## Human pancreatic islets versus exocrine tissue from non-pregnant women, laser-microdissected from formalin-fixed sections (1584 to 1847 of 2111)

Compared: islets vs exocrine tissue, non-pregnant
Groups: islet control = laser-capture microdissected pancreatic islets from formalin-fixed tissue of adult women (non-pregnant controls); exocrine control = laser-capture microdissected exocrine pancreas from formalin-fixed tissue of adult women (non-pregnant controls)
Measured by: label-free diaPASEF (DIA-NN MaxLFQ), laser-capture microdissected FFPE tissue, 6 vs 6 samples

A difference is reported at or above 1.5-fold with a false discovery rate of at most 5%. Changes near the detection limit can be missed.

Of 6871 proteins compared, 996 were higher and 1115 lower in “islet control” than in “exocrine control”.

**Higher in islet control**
GET1 – Guided entry of tail-anchored proteins factor 1 [1.6×]
DMTN – Dematin [1.6×]
ARMCX3 – Armadillo repeat-containing X-linked protein 3 [1.6×]
G3BP2 – Ras GTPase-activating protein-binding protein 2 [1.6×]
KIF3B – Kinesin-like protein KIF3B [1.6×]
MRPL23 – Large ribosomal subunit protein uL23m [1.6×]
NRDC – Nardilysin [1.6×]
TBC1D10A – TBC1 domain family member 10A [1.6×]
MRPL40 – Large ribosomal subunit protein mL40 [1.6×]
TXNDC9 – Thioredoxin domain-containing protein 9 [1.6×]
MRPL20 – Large ribosomal subunit protein bL20m [1.6×]
EIF4G3 – Eukaryotic translation initiation factor 4 gamma 3 [1.6×]
HNRNPDL – Heterogeneous nuclear ribonucleoprotein D-like [1.6×]
NEBL – Nebulette [1.6×]
PAFAH1B3 – Platelet-activating factor acetylhydrolase IB subunit alpha1 [1.6×]
TOMM5 – Mitochondrial import receptor subunit TOM5 homolog [1.6×]
MTCL2 – Microtubule cross-linking factor 2 [1.6×]
AGPAT5 – 1-acyl-sn-glycerol-3-phosphate acyltransferase epsilon [1.6×]
GPATCH11 – G patch domain-containing protein 11 [1.6×]
CYSTM1 – Cysteine-rich and transmembrane domain-containing protein 1 [1.6×]
USP13 – Ubiquitin carboxyl-terminal hydrolase 13 [1.6×]
BPGM – Bisphosphoglycerate mutase [1.6×]
DDX5 – Probable ATP-dependent RNA helicase DDX5 [1.6×]
EPN3 – Epsin-3 [1.6×]
MRPL41 – Large ribosomal subunit protein mL41 [1.6×]
MRPL54 – Large ribosomal subunit protein mL54 [1.6×]
MRPL55 – Large ribosomal subunit protein mL55 [1.6×]
RTN4 – Reticulon-4 [1.6×]
CUL9 – Cullin-9 [1.6×]
PPP2R5E – Serine/threonine-protein phosphatase 2A 56 kDa regulatory subunit epsilon isoform [1.6×]
GGPS1 – Geranylgeranyl pyrophosphate synthase [1.6×]
GNB4 – Guanine nucleotide-binding protein subunit beta-4 [1.6×]
ATP2B1 – Plasma membrane calcium-transporting ATPase 1 [1.6×]
MAGED1 – Melanoma-associated antigen D1 [1.6×]
ATPAF1 – ATP synthase mitochondrial F1 complex assembly factor 1 [1.6×]
NUDT16 – U8 snoRNA-decapping enzyme [1.6×]
ALKBH5 – RNA demethylase ALKBH5 [1.6×]
ATG4B – Cysteine protease ATG4B [1.6×]
ESYT1 – Extended synaptotagmin-1 [1.6×]
CDC42BPB – Serine/threonine-protein kinase MRCK beta [1.6×]
SLCO2A1 – Solute carrier organic anion transporter family member 2A1 [1.6×]
MRPL58 – Large ribosomal subunit protein mL62 [1.6×]
ACOT7 – Cytosolic acyl coenzyme A thioester hydrolase [1.6×]
CHORDC1 – Cysteine and histidine-rich domain-containing protein 1 [1.6×]
CTSF – Cathepsin F [1.6×]
HTRA2 – Serine protease HTRA2, mitochondrial [1.6×]
TMOD2 – Tropomodulin-2 [1.6×]
SUCO – SUN domain-containing ossification factor [1.6×]
GMFB – Glia maturation factor beta [1.6×]
UQCC1 – Ubiquinol-cytochrome c reductase complex assembly factor 1 [1.6×]
RAB27A – Ras-related protein Rab-27A [1.6×]
CHP1 – Calcineurin B homologous protein 1 [1.6×]
ARPP19 – cAMP-regulated phosphoprotein 19 [1.6×]
SPRYD3 – SPRY domain-containing protein 3 [1.6×]
COX16 – Cytochrome c oxidase assembly protein COX16 homolog, mitochondrial [1.6×]
HSPA13 – Heat shock 70 kDa protein 13 [1.6×]
MRPL21 – Large ribosomal subunit protein bL21m [1.6×]
CFL2 – Cofilin-2 [1.6×]
PI4KB – Phosphatidylinositol 4-kinase beta [1.6×]
SLC25A42 – Mitochondrial coenzyme A transporter SLC25A42 [1.6×]
MAN1B1 – Endoplasmic reticulum mannosyl-oligosaccharide 1,2-alpha-mannosidase [1.6×]
CDC42BPG – Serine/threonine-protein kinase MRCK gamma [1.6×]
CYB561 – Transmembrane ascorbate-dependent reductase CYB561 [1.6×]
ATP6V1G2 – V-type proton ATPase subunit G 2 [1.6×]
RAB5A – Ras-related protein Rab-5A [1.6×]
MDP1 – Magnesium-dependent phosphatase 1 [1.6×]
SMDT1 – Essential MCU regulator, mitochondrial [1.6×]
ARL6 – ADP-ribosylation factor-like protein 6 [1.6×]
PEX6 – Peroxisomal ATPase PEX6 [1.6×]
MRPL38 – Large ribosomal subunit protein mL38 [1.6×]
ABHD13 – Protein ABHD13 [1.6×]
IFT74 – Intraflagellar transport protein 74 homolog [1.6×]
EHD3 – EH domain-containing protein 3 [1.6×]
RAB2A – Ras-related protein Rab-2A [1.6×]
SH3KBP1 – SH3 domain-containing kinase-binding protein 1 [1.6×]
LRRC20 – Leucine-rich repeat-containing protein 20 [1.6×]
INA – Alpha-internexin [1.6×]
PPFIA1 – Liprin-alpha-1 [1.6×]
FBXL18 – F-box/LRR-repeat protein 18 [1.6×]
AIG1 – Androgen-induced gene 1 protein [1.5×]
CYB5R3 – NADH-cytochrome b5 reductase 3 [1.5×]
ITGA7 – Integrin alpha-7 [1.5×]
VPS37A – Vacuolar protein sorting-associated protein 37A [1.5×]
DLAT – Dihydrolipoyllysine-residue acetyltransferase component of pyruvate dehydrogenase complex, mitochondrial [1.5×]
USP30 – Ubiquitin carboxyl-terminal hydrolase 30 [1.5×]
AKR1B1 – Aldo-keto reductase family 1 member B1 [1.5×]
LAT2 – Linker for activation of T-cells family member 2 [1.5×]
ARMT1 – Damage-control phosphatase ARMT1 [1.5×]
FUCA2 – Plasma alpha-L-fucosidase [1.5×]
CCM2 – Cerebral cavernous malformations 2 protein [1.5×]
SCCPDH – Saccharopine dehydrogenase-like oxidoreductase [1.5×]
CHPF – Chondroitin sulfate synthase 2 [1.5×]
TMEM101 – Transmembrane protein 101 [1.5×]
TRAPPC10 – Trafficking protein particle complex subunit 10 [1.5×]
KATNAL1 – Katanin p60 ATPase-containing subunit A-like 1 [1.5×]
MRPL13 – Large ribosomal subunit protein uL13m [1.5×]
TMED4 – Transmembrane emp24 domain-containing protein 4 [1.5×]
RIN1 – Ras and Rab interactor 1 [1.5×]
IFT27 – Intraflagellar transport protein 27 homolog [1.5×]
DCAKD – Dephospho-CoA kinase domain-containing protein [1.5×]
TRAPPC4 – Trafficking protein particle complex subunit 4 [1.5×]
UGGT2 – UDP-glucose:glycoprotein glucosyltransferase 2 [1.5×]
CYB5R1 – NADH-cytochrome b5 reductase 1 [1.5×]
TRAPPC3 – Trafficking protein particle complex subunit 3 [1.5×]
SERPIND1 – Heparin cofactor 2 [1.5×]
CIAO2B – Cytosolic iron-sulfur assembly component 2B [1.5×]
ELP2 – Elongator complex protein 2 [1.5×]
OGFOD3 – 2-oxoglutarate and iron-dependent oxygenase domain-containing protein 3 [1.5×]
TMEM68 – DGAT1/2-independent enzyme synthesizing storage lipids [1.5×]
PIP5K1C – Phosphatidylinositol 4-phosphate 5-kinase type-1 gamma [1.5×]
KIF21A – Kinesin-like protein KIF21A [1.5×]
RNGTT – mRNA-capping enzyme [1.5×]
SCP2 – Sterol carrier protein 2 [1.5×]
GSK3B – Glycogen synthase kinase-3 beta [1.5×]
GRIPAP1 – GRIP1-associated protein 1 [1.5×]
LPIN1 – Phosphatidate phosphatase LPIN1 [1.5×]
WASH6P – WAS protein family homolog 6 [1.5×]
PROX1 – Prospero homeobox protein 1 [1.5×]
ATPAF2 – ATP synthase mitochondrial F1 complex assembly factor 2 [1.5×]
CALCOCO2 – Calcium-binding and coiled-coil domain-containing protein 2 [1.5×]
AGFG2 – Arf-GAP domain and FG repeat-containing protein 2 [1.5×]
RIC8B – Chaperone Ric-8B [1.5×]
GLT8D1 – Glycosyltransferase 8 domain-containing protein 1 [1.5×]
MAGED2 – Melanoma-associated antigen D2 [1.5×]
GDPD1 – Lysophospholipase D GDPD1 [1.5×]
PNPLA4 – Patatin-like phospholipase domain-containing protein 4 [1.5×]
SHROOM2 – Protein Shroom2 [1.5×]
ITGA1 – Integrin alpha-1 [1.5×]
STK11IP – Serine/threonine-protein kinase 11-interacting protein [1.5×]
ILKAP – Integrin-linked kinase-associated serine/threonine phosphatase 2C [1.5×]
ELP5 – Elongator complex protein 5 [1.5×]
MLX – Max-like protein X [1.5×]

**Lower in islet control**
LACTB – Serine beta-lactamase-like protein LACTB, mitochondrial [1.7×]
CNN3 – Calponin-3 [1.7×]
ACER3 – Alkaline ceramidase 3 [1.7×]
DHTKD1 – 2-oxoadipate dehydrogenase complex component E1 [1.7×]
TMEM120A – Transmembrane protein 120A [1.7×]
PLA2G4D – Cytosolic phospholipase A2 delta [1.7×]
CPTP – Ceramide-1-phosphate transfer protein [1.7×]
HIBCH – 3-hydroxyisobutyryl-CoA hydrolase, mitochondrial [1.7×]
SLC44A2 – Choline transporter-like protein 2 [1.7×]
GALNT1 – Polypeptide N-acetylgalactosaminyltransferase 1 [1.7×]
PJA1 – E3 ubiquitin-protein ligase Praja-1 [1.7×]
MYH9 – Myosin-9 [1.7×]
CYRIA – CYFIP-related Rac1 interactor A [1.7×]
NARS1 – Asparagine--tRNA ligase, cytoplasmic [1.7×]
RIGI – Antiviral innate immune response receptor RIG-I [1.7×]
RPL36A – Large ribosomal subunit protein eL42 [1.7×]
GARS1 – Glycine--tRNA ligase [1.7×]
CASP10 – Caspase-10 [1.7×]
TJP1 – Tight junction protein 1 [1.7×]
KARS1 – Lysine--tRNA ligase [1.7×]
NUBP1 – Cytosolic Fe-S cluster assembly factor NUBP1 [1.7×]
STRN – Striatin [1.7×]
SRP68 – Signal recognition particle subunit SRP68 [1.7×]
PLD1 – Phospholipase D1 [1.7×]
CTNND2 – Catenin delta-2 [1.7×]
ANXA1 – Annexin A1 [1.7×]
TSR1 – Pre-rRNA-processing protein TSR1 homolog [1.7×]
EIF1AD – Probable RNA-binding protein EIF1AD [1.7×]
CCDC9 – Coiled-coil domain-containing protein 9 [1.7×]
CDKAL1 – Threonylcarbamoyladenosine tRNA methylthiotransferase [1.7×]
RPL37 – Large ribosomal subunit protein eL37 [1.7×]
C1QB – Complement C1q subcomponent subunit B [1.7×]
PHYKPL – 5-phosphohydroxy-L-lysine phospho-lyase [1.7×]
CMSS1 – Protein CMSS1 [1.7×]
MOGS – Mannosyl-oligosaccharide glucosidase [1.7×]
PYGM – Glycogen phosphorylase, muscle form [1.7×]
A2M – Alpha-2-macroglobulin [1.7×]
RNF170 – E3 ubiquitin-protein ligase RNF170 [1.7×]
MGAT2 – Alpha-1,6-mannosyl-glycoprotein 2-beta-N-acetylglucosaminyltransferase [1.7×]
CLDN1 – Claudin-1 [1.7×]
TGFBI – Transforming growth factor-beta-induced protein ig-h3 [1.7×]
CLIC4 – Chloride intracellular channel protein 4 [1.7×]
BCAP31 – B-cell receptor-associated protein 31 [1.7×]
SAT2 – Thialysine N-epsilon-acetyltransferase [1.7×]
FBXO6 – F-box only protein 6 [1.7×]
FHIT – Bis(5'-adenosyl)-triphosphatase [1.7×]
ELMO3 – Engulfment and cell motility protein 3 [1.7×]
PNP – Purine nucleoside phosphorylase [1.7×]
MAK16 – Protein MAK16 homolog [1.7×]
GPNMB – Transmembrane glycoprotein NMB [1.7×]
ECHDC2 – Enoyl-CoA hydratase domain-containing protein 2, mitochondrial [1.7×]
ARFGAP3 – ADP-ribosylation factor GTPase-activating protein 3 [1.7×]
TFG – Protein TFG [1.7×]
PLD2 – Phospholipase D2 [1.7×]
ALG12 – Dol-P-Man:Man(7)GlcNAc(2)-PP-Dol alpha-1,6-mannosyltransferase [1.7×]
AGPAT2 – 1-acyl-sn-glycerol-3-phosphate acyltransferase beta [1.7×]
LYAR – Cell growth-regulating nucleolar protein [1.7×]
RPL29 – Large ribosomal subunit protein eL29 [1.7×]
HEBP1 – Heme-binding protein 1 [1.7×]
CASP7 – Caspase-7 [1.7×]
SHPK – Sedoheptulokinase [1.7×]
PCCA – Propionyl-CoA carboxylase alpha chain, mitochondrial [1.7×]
RTKN – Rhotekin [1.7×]
MECOM – Histone-lysine N-methyltransferase MECOM [1.7×]
NIBAN2 – Protein Niban 2 [1.7×]
SYTL4 – Synaptotagmin-like protein 4 [1.7×]
TP53I3 – Quinone oxidoreductase PIG3 [1.7×]
EDF1 – Endothelial differentiation-related factor 1 [1.7×]
LANCL1 – Glutathione S-transferase LANCL1 [1.7×]
FAM83H – Protein FAM83H [1.7×]
GSDMD – Gasdermin-D [1.7×]
RASEF – Ras and EF-hand domain-containing protein [1.7×]
GIMAP5 – GTPase IMAP family member 5 [1.7×]
MGST2 – Microsomal glutathione S-transferase 2 [1.7×]
GSTM3 – Glutathione S-transferase Mu 3 [1.7×]
ECI2 – Enoyl-CoA delta isomerase 2 [1.7×]
BICD2 – Protein bicaudal D homolog 2 [1.7×]
RBPJ – Recombining binding protein suppressor of hairless [1.7×]
GALNT2 – Polypeptide N-acetylgalactosaminyltransferase 2 [1.7×]
NAGK – N-acetyl-D-glucosamine kinase [1.7×]
CCDC47 – PAT complex subunit CCDC47 [1.7×]
QARS1 – Glutamine--tRNA ligase [1.7×]
TPT1 – Translationally-controlled tumor protein [1.7×]
AMBP – Protein AMBP [1.7×]
TMEM102 – Transmembrane protein 102 [1.7×]
LARP1 – La-related protein 1 [1.7×]
SEC63 – Translocation protein SEC63 homolog [1.7×]
GPR108 – Protein GPR108 [1.7×]
GFUS – GDP-L-fucose synthase [1.7×]
TMCC1 – Transmembrane and coiled-coil domains protein 1 [1.7×]
CD74 – HLA class II histocompatibility antigen gamma chain [1.7×]
RPS6KB1 – Ribosomal protein S6 kinase beta-1 [1.7×]
UBLCP1 – Ubiquitin-like domain-containing CTD phosphatase 1 [1.7×]
CIB1 – Calcium and integrin-binding protein 1 [1.7×]
ARHGAP18 – Rho GTPase-activating protein 18 [1.7×]
PPP2R1B – Serine/threonine-protein phosphatase 2A 65 kDa regulatory subunit A beta isoform [1.7×]
GTF2E1 – General transcription factor IIE subunit 1 [1.7×]
AATF – Protein AATF [1.7×]
IMPDH2 – Inosine-5'-monophosphate dehydrogenase 2 [1.7×]
SLC12A8 – Solute carrier family 12 member 8 [1.7×]
ANKZF1 – tRNA endonuclease ANKZF1 [1.7×]
MAP3K6 – Mitogen-activated protein kinase kinase kinase 6 [1.7×]
IMPDH1 – Inosine-5'-monophosphate dehydrogenase 1 [1.7×]
SLC67A1 – Solute carrier family 67 member A1 [1.7×]
MCM3 – DNA replication licensing factor MCM3 [1.6×]
ARRDC1 – Arrestin domain-containing protein 1 [1.6×]
RAF1 – RAF proto-oncogene serine/threonine-protein kinase [1.6×]
DERA – Deoxyribose-phosphate aldolase [1.6×]
CASP8 – Caspase-8 [1.6×]
NIFK – MKI67 FHA domain-interacting nucleolar phosphoprotein [1.6×]
STX4 – Syntaxin-4 [1.6×]
AIFM1 – Apoptosis-inducing factor 1, mitochondrial [1.6×]
SEPSECS – O-phosphoseryl-tRNA(Sec) selenium transferase [1.6×]
RRP8 – Ribosomal RNA-processing protein 8 [1.6×]
RIOK3 – Serine/threonine-protein kinase RIO3 [1.6×]
BANF1 – Barrier-to-autointegration factor [1.6×]
RRP12 – RRP12-like protein [1.6×]
PDZD11 – PDZ domain-containing protein 11 [1.6×]
MGAT1 – Alpha-1,3-mannosyl-glycoprotein 2-beta-N-acetylglucosaminyltransferase [1.6×]
EIF2B1 – Translation initiation factor eIF2B subunit alpha [1.6×]
FBLN1 – Fibulin-1 [1.6×]
DSP – Desmoplakin [1.6×]
RIPK3 – Receptor-interacting serine/threonine-protein kinase 3 [1.6×]
AASS – Alpha-aminoadipic semialdehyde synthase, mitochondrial [1.6×]
EIF2AK3 – Eukaryotic translation initiation factor 2-alpha kinase 3 [1.6×]
PREP – Prolyl endopeptidase [1.6×]
GNL3 – Guanine nucleotide-binding protein-like 3 [1.6×]
NOP16 – Nucleolar protein 16 [1.6×]
TMA16 – Translation machinery-associated protein 16 [1.6×]
HACD2 – Very-long-chain (3R)-3-hydroxyacyl-CoA dehydratase 2 [1.6×]
NFKB2 – Nuclear factor NF-kappa-B p100 subunit [1.6×]
ENAH – Protein enabled homolog [1.6×]